**Homo sapiens MCM8 (DNA helicase MCM8) [Q9UJA3]**

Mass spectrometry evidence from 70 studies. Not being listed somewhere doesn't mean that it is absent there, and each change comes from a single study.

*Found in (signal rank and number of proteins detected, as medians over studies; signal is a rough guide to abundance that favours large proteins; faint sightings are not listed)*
* decidua — #170 of 1900 (1 study)
* HEK293 Flp-In cells — #1000 of 8400 (1 study)
* testis — #540 of 2000 (1 study)
* MAST109 cells — #2200 of 8700 (1 study)
* Mast97 cells — #2500 of 8700 (1 study)
* T-REx-293 cells — #2900 of 8900 (1 study)
* KCNR cells — #3300 of 8700 (1 study)
* HFFF2 cells — #3000 of 6700 (1 study)
* D283 Med cells — #4000 of 9600 (1 study)
* SK-MEL-147 cells — #3800 of 8000 (1 study)
* HepG2 cells — #4200 of 7300 (1 study)
* 1321N1 cells — #5300 of 11000 (1 study)
* SH-SY5Y cells — #4800 of 9000 (2 studies, 3100 to 6500)
* HEK293 cells — #5000 of 8900 (4 studies, 2100 to 6400)
* K562 cells — #4800 of 8200 (2 studies, 4300 to 5300)
* Flp-In T-REx 293 cells — #4900 of 8300 (1 study)
* HCT116 cells — #5600 of 11000 (1 study)
* fibroblasts (Homo sapiens with Murine respirovirus) — #4600 of 7300 (1 study)
* osteoblasts — #4500 of 7100 (1 study)
* fibroblasts — #4600 of 7300 (1 study)
* Flp-In 293 cells — #4700 of 7700 (1 study)
* LPS141 cells — #5000 of 8200 (1 study)
* HEK293T cells — #5000 of 8100 (9 studies, middle half 4200 to 5600)
* NALM-6 cells — #5200 of 8100 (1 study)
* MD55A3 cells — #5000 of 7700 (1 study)
* A431 cells — #5100 of 7900 (1 study)
* HaCaT cells — #5300 of 8400 (1 study)
* cancer cell lines — #5000 of 7300 (1 study)
* RC-K8 cells — #5200 of 7800 (1 study)
* HAP1 cells — #5000 of 7400 (2 studies, 5000 to 5100)
* BLM cells — #5200 of 7700 (1 study)
* embryoid bodies — #5900 of 9500 (1 study)
* MDA-MB-468 cells — #6300 of 11000 (1 study)
* induced pluripotent stem cells — #5500 of 8000 (5 studies, 3500 to 6400)
* Huh7 cells — #6200 of 10000 (2 studies, 5800 to 6600)
* NCI-H1975 cells — #5500 of 7900 (1 study)
* LS180 cells — #6500 of 11000 (1 study)
* A375 cells — #5800 of 8500 (2 studies, 5600 to 6000)
* SK-MEL-28 cells — #6700 of 11000 (1 study)

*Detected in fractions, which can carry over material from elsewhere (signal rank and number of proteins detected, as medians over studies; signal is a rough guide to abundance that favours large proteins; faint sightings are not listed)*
* T47D cells, mitochondria — #610 of 2100 (1 study)

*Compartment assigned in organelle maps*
* nucleus — U2OS cells, Flp-In 293 cells
* cytosol, including cytoskeleton (UniProt gives nucleus and chromosome) — HCC827 cells
* mitochondrion (UniProt gives nucleus and chromosome) — HEK293 cells

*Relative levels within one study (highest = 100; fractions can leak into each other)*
* thyroid cancer cells 100, bone cancer cell lines 66, esophagus cancer cell lines 66, endometrium cancer cell lines 59, down to central nervous system cancer cell lines 36
* HCC38 cells 100, CAL-51 cells 98, MCF7 cells 61, T47D cells 61, down to HCC1419 cells 38
* SK-MEL-147 cells 100, LPS141 cells 54, A431 cells 48, BLM cells 44, down to NCI-H2030 cells 34
* fractions of HEK293T cells: whole 100, microsomes 69, SEC61b-positive ER membrane vesicles 43

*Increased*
* EBV infection (2 days) vs uninfected [primary B cells isolated from human peripheral blood and cultured]: 1.7-fold (n=3)
* EBV infection (4 days) vs uninfected [primary B cells isolated from human peripheral blood and cultured]: 4.6-fold (n=3)
* EBV infection (7 days) vs uninfected [primary B cells isolated from human peripheral blood and cultured]: 4.1-fold (n=3)
* EBV infection (14 days) vs uninfected [primary B cells isolated from human peripheral blood and cultured]: 3.3-fold (n=3)
* EBV infection (28 days) vs uninfected [primary B cells isolated from human peripheral blood and cultured]: 2.6-fold (n=3)
* MLN4924 (2 µM, 24 h) vs DMSO [human HEK293T cells]: 2-fold (n=3)
* MERS-CoV infection (24 h) vs mock [human Huh7 hepatoma cells]: 2.4-fold (n=3)
* pitavastatin plus GGPP vs pitavastatin alone, in BRAF-inhibitor resistant cells [human K029A melanoma cells]: 1.5-fold (n=3)
* 100 nM CG-428 (2 h) vs DMSO [human KM-12 colorectal cancer cells]: 1.5-fold (n=3)
* squamous cell carcinoma vs adenocarcinoma [early-stage non-small cell lung cancer tumours]: 1.4-fold (n=32)
* large cell carcinoma vs adenocarcinoma [early-stage non-small cell lung cancer tumours]: 1.3-fold (n=22)
* large cell neuroendocrine carcinoma vs adenocarcinoma [early-stage non-small cell lung cancer tumours]: 1.5-fold (n=10)
* Sertoli cell only syndrome vs obstructive azoospermia with normal spermatogenesis [formalin-fixed paraffin-embedded testis biopsies from men with azoospermia]: 2-fold (n=9)

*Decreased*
* gefitinib (48 h) vs untreated, both with control siRNA [human A431 epidermoid carcinoma cells]: 1.5-fold (n=3)
* 5 µM FRB44 vs untreated [patient-derived GNS166 glioma stem cells cultured as adherent neural stem cell cultures]: 3.2-fold (n=4)
* 5 µM FRB56 vs untreated [patient-derived GNS166 glioma stem cells cultured as adherent neural stem cell cultures]: 5.3-fold (n=4)
* gefitinib-resistant HCC827/GR vs parental HCC827 [human HCC827 lung adenocarcinoma cells]: quantified only in HCC827 parental (n=3)
* BI03058451 (1 µM, 24 h) vs DMSO [human HEK293 cells]: 1.7-fold (n=3)
* cycloheximide (100 µg/ml, 24 h) vs DMSO [human HEK293 cells]: 1.7-fold (n=3)
* CC-885 (1 µM, 24 h) vs DMSO [human HEK293 cells]: 1.7-fold (n=3)
* chronic heat stress 39 °C for 1 day vs 37 °C, Hsp90α knockout [human HEK293T cells]: 1.9-fold (n=3)
* chronic heat stress 39 °C for 1 day vs 37 °C, Hsp90β knockout [human HEK293T cells]: 2-fold (n=3)
* chronic heat stress 39 °C for 4 days vs 37 °C, Hsp90β knockout [human HEK293T cells]: 1.6-fold (n=3)
* NDUFA8 knockout vs wild type [human HEK293T cells]: 2.2-fold (n=3)
* narciclasine (24 h) vs DMSO [human HMC3 microglial cells]: 2.1-fold (n=3)
* day 4 vs day 0 of neuronal differentiation [H9 human embryonic stem cells differentiating into induced neurons by NGN2 induction]: 1.8-fold (n=2)
* day 6 vs day 0 of neuronal differentiation [H9 human embryonic stem cells differentiating into induced neurons by NGN2 induction]: 1.6-fold (n=2)
* day 8 vs day 0 of neuronal differentiation [H9 human embryonic stem cells differentiating into induced neurons by NGN2 induction]: 2.2-fold (n=2)
* day 10 vs day 0 of neuronal differentiation [H9 human embryonic stem cells differentiating into induced neurons by NGN2 induction]: 2.1-fold (n=2)
* day 12 vs day 0 of neuronal differentiation [H9 human embryonic stem cells differentiating into induced neurons by NGN2 induction]: 2-fold (n=2)
* day 7 of neuronal induction vs undifferentiated iPSCs [human iPSC-derived cells carrying doxycycline-inducible NGN2, cultured feeder-free]: quantified only in iPSC (n=3)
* day 14 of neuronal induction vs undifferentiated iPSCs [human iPSC-derived cells carrying doxycycline-inducible NGN2, cultured feeder-free]: quantified only in iPSC (n=3)
* day 17 of differentiation vs day 0 [human induced pluripotent stem cells differentiated into keratinocytes in culture]: quantified only in Day 0 (n=5)
* day 7 of differentiation vs day 0 iPSCs [human Ff-I01 iPSCs differentiated into hepatocyte-like cells in 2D culture]: 2.7-fold (n=3)
* day 9 of differentiation vs day 0 iPSCs [human Ff-I01 iPSCs differentiated into hepatocyte-like cells in 2D culture]: 2.3-fold (n=3)
* day 11 of differentiation vs day 0 iPSCs [human Ff-I01 iPSCs differentiated into hepatocyte-like cells in 2D culture]: 4.3-fold (n=3)
* day 13 of differentiation vs day 0 iPSCs [human Ff-I01 iPSCs differentiated into hepatocyte-like cells in 2D culture]: 9.2-fold (n=3)
* day 21 of differentiation vs day 0 iPSCs [human Ff-I01 iPSCs differentiated into hepatocyte-like cells in 2D culture]: 10-fold (n=3)
* pitavastatin (24 h) vs DMSO, in BRAF-inhibitor resistant cells [human K029A melanoma cells]: 1.5-fold (n=3)
* pitavastatin (24 h) vs DMSO, in LacZ-expressing cells [chronically BRAF-inhibitor adapted human K029A melanoma cells]: 1.4-fold (n=3)
* YKL-06-102 (24 h) vs DMSO [human MM.1S multiple myeloma cells]: 1.5-fold (n=2)
* doxycycline-induced CDS2 knockout vs DMSO vehicle [human OMM2.5 uveal melanoma cells expressing Cas9 with a doxycycline-inducible CDS2 sgRNA]: 2.5-fold (n=3)
* RMC-7977 (24 h) vs DMSO [human PANC-1 pancreatic cancer cells]: 2.1-fold (n=3)
* RMC-7977 (168 h) vs DMSO [human PANC-1 pancreatic cancer cells]: 3-fold (n=3)
* 5 uM brequinar (24 h) vs DMSO [human PaTu-8988T pancreatic cancer cells]: 1.9-fold (n=3)
* differentiation for 10 days vs undifferentiated, wild type [human SH-SY5Y neuroblastoma cells]: quantified only in WT undifferentiated (n=3)

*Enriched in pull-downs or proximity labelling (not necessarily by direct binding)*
* FLAG-USP19 pull-down vs FLAG-MXRA8 pull-down [anti-FLAG pull-downs from human HEK293T cells]: 3.2-fold (n=4)

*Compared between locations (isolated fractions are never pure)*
* microsomes vs cell lysate [human HEK293T cells expressing cleavable epitope-tagged SEC61b]: 1.5-fold lower (n=3)

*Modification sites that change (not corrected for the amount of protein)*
* S630 phosphorylation (Q9UJA3): 10% serum (10 min) vs untreated [human DLD-1 cells]: 2-fold higher (n=4)
* S630 phosphorylation (Q9UJA3): 10% serum (10 min) vs untreated [human HaCaT cells]: 5.3-fold higher (n=4)
* S630 phosphorylation (Q9UJA3): 10% serum (10 min) vs untreated [human ML-1 cells]: 2.2-fold higher (n=4)